**Protein changes in mouse oocytes between postnatal days 10 and 15 (rows 1–238 of 1904)**

Oocytes isolated from mouse ovaries at postnatal day 15 were compared with those from day 10 using label-free DIA mass spectrometry. By day 15 many oocytes sit in multilayered secondary follicles and approach their full size. At this stage they start acquiring the ability to resume meiosis, while secreting growth factors that steer the surrounding granulosa cells.

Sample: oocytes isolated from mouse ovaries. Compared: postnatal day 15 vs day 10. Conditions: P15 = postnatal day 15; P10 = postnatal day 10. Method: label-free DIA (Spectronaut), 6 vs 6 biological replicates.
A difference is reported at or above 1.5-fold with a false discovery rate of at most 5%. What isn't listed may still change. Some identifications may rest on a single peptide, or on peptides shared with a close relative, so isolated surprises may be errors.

Of 4919 proteins compared, 945 were higher and 959 lower in “P15” than in “P10”.

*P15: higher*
symbol	name	fold_change	consistent_replicates
Dbn1	Drebrin	35-fold	2/2
Oas1d	Inactive 2'-5'-oligoadenylate synthase 1D	29-fold	6/6
Igsf8	Immunoglobulin superfamily member 8	23-fold	5/5
Clu	Clusterin	22-fold	5/5
Gdf9	Growth/differentiation factor 9	21-fold	6/6
Ltbp1	Latent-transforming growth factor beta-binding protein 1	18-fold	3/3
Rnf141	RING finger protein 141	15-fold	6/6
Htra1	Serine protease HTRA1	15-fold	5/5
Tmsb15b2	Thymosin beta	13-fold	6/6
Fam151a	Protein FAM151A	13-fold	6/6
Tcf3	Transcription factor E2-alpha	12-fold	2/2
Kbtbd8	Kelch repeat and BTB domain-containing protein 8	12-fold	6/6
Ube2s	Ubiquitin-conjugating enzyme E2 S	12-fold	5/5
Elobl	Elongin B-like	11-fold	6/6
Rftn1	Raftlin	11-fold	4/4
Racgap1	Rac GTPase-activating protein 1	10-fold	6/6
Hells	Lymphocyte-specific helicase	10-fold	2/2
Wdr53	WD repeat-containing protein 53	10-fold	3/3
Rgn	Regucalcin	10-fold	4/4
Pin1rt1	Peptidyl-prolyl cis-trans isomerase	9.6-fold	6/6
Pttg1	Securin	9.4-fold	6/6
Piwil1	Piwi-like protein 1	9.4-fold	6/6
Cd81	CD81 antigen	9.3-fold	5/5
Cdk1	Cyclin-dependent kinase 1	9.3-fold	6/6
Pdcd2l	Programmed cell death protein 2-like	8.8-fold	6/6
Bst2	Bone marrow stromal antigen 2	8.7-fold	6/6
Akap1	A-kinase anchor protein 1, mitochondrial	8.4-fold	6/6
Ccno	Cyclin-O	8.3-fold	5/5
Dnajb4	DnaJ homolog subfamily B member 4	8.2-fold	6/6
Myom2	Myomesin 2	7.7-fold	5/5
Ero1b	ERO1-like protein beta	7.7-fold	6/6
Tspan14	Tetraspanin-14	7.3-fold	6/6
Jam2	Junctional adhesion molecule B	7.3-fold	4/4
Rnf14	E3 ubiquitin-protein ligase RNF14	7.3-fold	6/6
Ube2r2	Ubiquitin-conjugating enzyme E2 R2	7.3-fold	2/2
Ephx2	Bifunctional epoxide hydrolase 2	7.2-fold	3/3
Bmpr2	Bone morphogenetic protein receptor type-2	7-fold	5/5
Zfp280b	Zinc finger protein 280B	6.9-fold	6/6
Oog4	Oog4 protein	6.8-fold	6/6
Tubal3	Tubulin alpha chain-like 3	6.7-fold	5/5
Tsc22d1	TSC22 domain family protein 1	6.6-fold	6/6
Heph	Hephaestin	6.3-fold	3/3
Ptgis	Prostacyclin synthase	6.2-fold	6/6
Chic2	Cysteine-rich hydrophobic domain-containing protein 2	6.2-fold	3/3
Smim10l3	Small integral membrane protein 10-like protein 3	6.1-fold	6/6
C3	Complement C3	6-fold	3/3
Sfxn4	Sideroflexin-4	5.9-fold	5/5
Pik3cb	Phosphatidylinositol 4,5-bisphosphate 3-kinase catalytic subunit beta isoform	5.9-fold	3/3
Ric1	Guanine nucleotide exchange factor subunit RIC1	5.8-fold	2/2
Rab3d	Ras-related protein Rab-3D	5.8-fold	6/6
Armcx5	Armadillo repeat-containing X-linked protein 5	5.8-fold	2/2
Nlrp9c	NACHT, LRR and PYD domains-containing protein 9C	5.7-fold	4/4
Mettl7a2	Methyltransferase-like 7A2	5.7-fold	5/5
Septin9	Septin-9	5.7-fold	6/6
Tsc22d4	TSC22 domain family protein 4	5.7-fold	4/4
Chp1	Calcineurin B homologous protein 1	5.7-fold	6/6
Clec2f	C-type lectin domain family 2 member F	5.6-fold	6/6
Mastl	Serine/threonine-protein kinase greatwall	5.6-fold	4/4
Prxl2a	Peroxiredoxin-like 2A	5.6-fold	6/6
Clvs2	Clavesin-2	5.6-fold	6/6
Tpm3	Tropomyosin alpha-3 chain	5.5-fold	6/6
Nmd3	60S ribosomal export protein NMD3	5.5-fold	2/2
Mfap2	Microfibrillar-associated protein 2	5.4-fold	6/6
Rnf24	RING finger protein 24	5.4-fold	4/4
Ftdc1	Ferritin	5.3-fold	6/6
Gng5	Guanine nucleotide-binding protein G(I)/G(S)/G(O) subunit gamma-5	5.3-fold	2/2
Fam83g	Protein FAM83G	5.1-fold	6/6
Rhot1	Mitochondrial Rho GTPase 1	5.1-fold	6/6
Ftdc2	Ferritin	5.1-fold	6/6
Pcp4l1	Purkinje cell protein 4-like protein 1	5.1-fold	6/6

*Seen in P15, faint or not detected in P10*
gene	name	replicates_detected
Bmp15	Bone morphogenetic protein 15	6/6
Prrt4	Proline-rich transmembrane protein 4	6/6
Slc38a5	Sodium-coupled neutral amino acid transporter 5	6/6
Tmem106c	Transmembrane protein 106C	6/6
Csrp2	Cysteine and glycine-rich protein 2	6/6
Cdc25b	M-phase inducer phosphatase 2	6/6
Slco5a1	Solute carrier organic anion transporter family member	5/6
Oosp2	Oocyte-secreted protein 2	6/6
Gnao1	Guanine nucleotide-binding protein G(o) subunit alpha	6/6
Itga2	Integrin alpha-2	6/6
Slc16a3	Monocarboxylate transporter 4	5/6
Pla2g15	Lysosomal phospholipase A and acyltransferase	6/6
Arhgef39	Rho guanine nucleotide exchange factor 39	5/6
Tekt4	Tektin-4	5/6
Slc6a6	Sodium- and chloride-dependent taurine transporter	6/6
Otub2	Ubiquitin thioesterase OTUB2	6/6
Pramel13	PRAME-like 13	6/6
Septin6	Septin-6	6/6
Golga7	Golgin subfamily A member 7	6/6
Nap1l5	Nucleosome assembly protein 1-like 5	6/6
Tktl2	Transketolase-like protein 2	6/6
Vcan	Versican core protein	6/6
Neu3	Sialidase-3	6/6
Obsl1	Obscurin-like protein 1	5/6
Ppp1r18	Phostensin	6/6
Cntn4	Contactin-4	5/6
Tagln2	Transgelin-2	6/6
H2-Q4	Histocompatibility 2, Q region locus 4	6/6
Cachd1	VWFA and cache domain-containing protein 1	6/6
Entpd1	Ectonucleoside triphosphate diphosphohydrolase 1	5/6
Cspg4	Chondroitin sulfate proteoglycan 4	6/6
Furin	Furin	5/6
Capn5	Calpain-5	6/6
Ska1	SKA complex subunit 1	5/6
Otud5	OTU domain-containing protein 5	5/6
Birc5	Baculoviral IAP repeat-containing protein 5	5/6
Ssna1	Microtubule nucleation factor SSNA1	5/6
Acot3	Acyl-coenzyme A thioesterase 3	5/6
Serpinh1	Serpin H1	5/6
Epb41l1	Band 4.1-like protein 1	6/6
Slc39a10	Zinc transporter ZIP10	5/6
Slc7a8	Large neutral amino acids transporter small subunit 2	5/6
Dynap	Dynactin-associated protein	5/6
Raet1d	Retinoic acid early-inducible protein 1-delta	5/6
Plin2	Perilipin-2	5/6
Nectin1	Nectin-1	6/6
Q9CPS8	Small membrane A-kinase anchor protein	6/6
P10404	MLV-related proviral Env polyprotein	6/6
Hsd17b1	17-beta-hydroxysteroid dehydrogenase type 1	5/6
Grin3b	Glutamate receptor ionotropic, NMDA 3B	5/6

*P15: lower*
gene	protein_name	fold_change	consistent_replicates
Qki	KH domain-containing RNA-binding protein QKI	240-fold	2/2
Hdac5	Histone deacetylase 5	62-fold	2/2
Ubtf	Nucleolar transcription factor 1	39-fold	3/3
Tbl3	Transducin beta-like protein 3	16-fold	2/2
Rif1	Telomere-associated protein RIF1	15-fold	6/6
Ppil2	RING-type E3 ubiquitin-protein ligase PPIL2	15-fold	4/4
Map7d1	MAP7 domain-containing protein 1	11-fold	5/5
Ammecr1	Nuclear protein AMMECR1	10-fold	5/5
Chtf18	Chromosome transmission fidelity protein 18 homolog	10-fold	5/5
Mrgbp	MRG/MORF4L-binding protein	9.9-fold	2/2
Spint2	Kunitz-type protease inhibitor 2	8.2-fold	2/2
Lsm12	Protein LSM12	7.9-fold	6/6
Srsf5	Serine/arginine-rich splicing factor 5	7.5-fold	5/5
Stam	Signal transducing adapter molecule 1	7.4-fold	5/5
Smap	Small acidic protein	7.4-fold	6/6
Map1s	Microtubule-associated protein 1S	6.9-fold	5/5
Akap8	A-kinase anchor protein 8	6.8-fold	6/6
Dus3l	tRNA-dihydrouridine(47) synthase	6.7-fold	2/2
Vrtn	Vertnin	6.6-fold	5/5
Cfdp1	Craniofacial development protein 1	6.6-fold	4/4
Mdn1	Midasin	6.5-fold	6/6
Arfgef3	Brefeldin A-inhibited guanine nucleotide-exchange protein 3	6.4-fold	2/2
Gabpa	GA-binding protein alpha chain	6.3-fold	3/3
Trmt6	tRNA (adenine(58)-N(1))-methyltransferase non-catalytic subunit TRM6	6.1-fold	2/2
Pus10	tRNA pseudouridine synthase Pus10	6-fold	6/6
Mettl13	eEF1A lysine and N-terminal methyltransferase	6-fold	2/2
Otud4	OTU domain-containing protein 4	6-fold	6/6
Raver1	Ribonucleoprotein PTB-binding 1	6-fold	4/4
Hnrnpa0	Heterogeneous nuclear ribonucleoprotein A0	5.8-fold	6/6
Usp39	Ubiquitin carboxyl-terminal hydrolase 39	5.8-fold	6/6
FAM120A	Constitutive coactivator of PPAR-gamma-like protein 1	5.8-fold	6/6
Hnrnpul1	Heterogeneous nuclear ribonucleoprotein U-like protein 1	5.8-fold	4/4
Angel1	Protein angel homolog 1	5.7-fold	6/6
Cbx3	Chromobox protein homolog 3	5.7-fold	6/6
Ipo4	Importin-4	5.5-fold	6/6
Gulo	L-gulonolactone oxidase	5.2-fold	4/4
Emc7	Endoplasmic reticulum membrane protein complex subunit 7	5.1-fold	6/6
Abca5	Cholesterol transporter ABCA5	5.1-fold	2/2
Khsrp	Far upstream element-binding protein 2	5.1-fold	6/6
Yes1	Tyrosine-protein kinase Yes	5.1-fold	2/2
Stard7	StAR-related lipid transfer protein 7, mitochondrial	5-fold	3/3
Stam2	Signal transducing adapter molecule 2	5-fold	6/6
Taf15	TAF15 RNA polymerase II, TATA box binding protein (TBP)-associated factor	4.9-fold	6/6
Akap10	A-kinase anchor protein 10, mitochondrial	4.9-fold	2/2
Dnajc21	DnaJ homolog subfamily C member 21	4.8-fold	6/6
Mta1	Metastasis-associated protein MTA1	4.8-fold	6/6
Pacs2	Phosphofurin acidic cluster sorting protein 2	4.8-fold	4/4
Rbm27	RNA-binding protein 27	4.8-fold	5/5
Arfgap1	ADP-ribosylation factor GTPase-activating protein 1	4.8-fold	4/5
Cdh3	Cadherin-3	4.7-fold	6/6
Cpeb3	Cytoplasmic polyadenylation element-binding protein 3	4.7-fold	6/6
Zfp36l2	mRNA decay activator protein ZFP36L2	4.7-fold	5/5
Acadm	Medium-chain specific acyl-CoA dehydrogenase, mitochondrial	4.7-fold	6/6
Mybbp1a	Myb-binding protein 1A	4.7-fold	4/5
Nat10	RNA cytidine acetyltransferase	4.6-fold	6/6
Gmip	GEM-interacting protein	4.6-fold	2/2
Myg1	MYG1 exonuclease	4.6-fold	6/6
Larp4	La-related protein 4	4.6-fold	6/6
Anxa2	Annexin A2	4.5-fold	4/4
Mrps7	Small ribosomal subunit protein uS7m	4.5-fold	6/6
Emc4	ER membrane protein complex subunit 4	4.4-fold	5/5
Cenpv	Centromere protein V	4.4-fold	6/6
Rpusd2	Pseudouridylate synthase RPUSD2	4.4-fold	5/5
Wdr91	WD repeat-containing protein 91	4.4-fold	6/6
Chd9	Chromodomain-helicase-DNA-binding protein 9	4.3-fold	6/6
Cstb	Cystatin-B	4.3-fold	6/6
Acaa1b	3-ketoacyl-CoA thiolase B, peroxisomal	4.3-fold	6/6
Cdk12	Cyclin-dependent kinase 12	4.2-fold	5/5
Optn	Optineurin	4.2-fold	6/6
Matr3	Matrin-3	4.2-fold	6/6

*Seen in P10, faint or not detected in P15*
gene	description	replicates_detected
Wnk3	Serine/threonine-protein kinase WNK3	6/6
B4galnt3	Beta-1,4-N-acetylgalactosaminyltransferase 3	5/6
Cep250	Centrosome-associated protein CEP250	6/6
Pros1	Vitamin K-dependent protein S	6/6
Spaca1	Sperm acrosome membrane-associated protein 1	5/6
Ahctf1	Protein ELYS	6/6
Pum1	Pumilio homolog 1	6/6
Adad2	Adenosine deaminase domain-containing protein 2	6/6
Cep55	Centrosomal protein of 55 kDa	6/6
Mrm3	rRNA methyltransferase 3, mitochondrial	5/6
Ccdc43	Coiled-coil domain-containing protein 43	6/6
Atxn7l3b	Ataxin-7-like protein 3B	6/6
Pde4dip	Myomegalin	5/6
Dnttip2	Deoxynucleotidyltransferase terminal-interacting protein 2	5/6
Timm17b	Mitochondrial import inner membrane translocase subunit Tim17-B	5/6
Mrpl10	Large ribosomal subunit protein uL10m	6/6
Zbtb10	Zinc finger and BTB domain-containing 10	6/6
Tmx2	Thioredoxin-related transmembrane protein 2	6/6
Thoc1	THO complex subunit 1	6/6
Sema3d	Semaphorin-3D	5/6
Tbp	TATA-box-binding protein	6/6
Tle4	Transducin-like enhancer protein 4	6/6
Figla	Factor in the germline alpha	6/6
Tp53rkb	EKC/KEOPS complex subunit Tp53rkb	6/6
Zc3h11a	Zinc finger CCCH domain-containing protein 11A	6/6
Pfkfb3	6-phosphofructo-2-kinase/fructose-2,6-biphosphatase 3	6/6
Ccnh	Cyclin-H	5/6
Fam185a	Protein FAM185A	6/6
Akr1e2	1,5-anhydro-D-fructose reductase	5/6
Rpf2	Ribosome production factor 2 homolog	6/6
Sp110	Sp110 nuclear body protein	6/6
Nob1	RNA-binding protein NOB1	6/6
H1-0	Histone H1.0	6/6
Zfp707	Zinc finger protein 707	6/6
Cox7a1	Cytochrome c oxidase subunit 7A1, mitochondrial	5/6
Secisbp2	Selenocysteine insertion sequence-binding protein 2	6/6
Ass1	Argininosuccinate synthase	5/6
Lcmt2	tRNA wybutosine-synthesizing protein 4	6/6
Chtf8	Chromosome transmission fidelity protein 8 homolog	5/6
Pdcd11	Protein RRP5 homolog	6/6
Polr3e	DNA-directed RNA polymerase III subunit RPC5	6/6
Fam120c	Constitutive coactivator of PPAR-gamma-like protein 2	6/6
Polr1f	DNA-directed RNA polymerase I subunit RPA43	6/6
Pik3c2b	Phosphatidylinositol-4-phosphate 3-kinase catalytic subunit type 2 beta	6/6
Lin7b	Protein lin-7 homolog B	5/6
Ric8a	Chaperone Ric-8A	6/6
Zfp2	Zinc finger protein ZFP2	5/6
Q9D9H8	Mitochondrial protein C2orf69 homolog	6/6

The oocyte-secreted growth factors Gdf9 and Bmp15 increase, Bmp15 being detected only at day 15, together with meiotic cell-cycle regulators Cdk1, securin (Pttg1), Cdc25b and Ube2s. Many RNA-processing and ribosome-biogenesis proteins (Ubtf, Tbl3, Srsf5, Mdn1, Hnrnpa0) decrease. Proteins typical of granulosa cells such as clusterin, Htra1 and Ltbp1 also rise and may partly come from follicle cells adhering to the oocytes.